# NP_001269270.2 (glyoxalase domain-containing protein 4), Gallus gallus

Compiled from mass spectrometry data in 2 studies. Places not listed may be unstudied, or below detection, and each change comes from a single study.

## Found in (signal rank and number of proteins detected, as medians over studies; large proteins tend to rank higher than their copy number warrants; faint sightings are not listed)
* DF-1 cells  no. 860 of 2800 (1 study)
* DF-1 cells (Gallus gallus with Infectious bursal disease virus)  no. 1000 of 2900 (1 study)
* egg tooth  no. 770 of 1400 (1 study)
* upper beak epithelium  no. 890 of 1500 (1 study)